## Vibrio cholerae VC_2161 (Methyl-accepting chemotaxis protein) [Q9KQ43]

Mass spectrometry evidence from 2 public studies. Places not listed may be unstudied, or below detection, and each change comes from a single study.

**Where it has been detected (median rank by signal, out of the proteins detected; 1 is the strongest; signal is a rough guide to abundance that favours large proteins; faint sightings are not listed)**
cultured cells — #92 of 2200 (1 study)

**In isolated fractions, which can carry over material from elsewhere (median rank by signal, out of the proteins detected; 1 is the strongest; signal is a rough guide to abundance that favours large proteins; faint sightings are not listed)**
cultured cells, membranes — #66 of 1700 (1 study)

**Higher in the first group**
rpoN knockout vs wild type [Vibrio cholerae cells]: 1.6x (n=4)
luxO knockout vs wild type [Vibrio cholerae cells]: 1.7x (n=4)
hapR complemented vs parent strain [Vibrio cholerae N16961 cells]: 1.4x (n=4)

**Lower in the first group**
luxO and hapR double knockout vs luxO knockout [Vibrio cholerae cells]: 2.3x (n=4)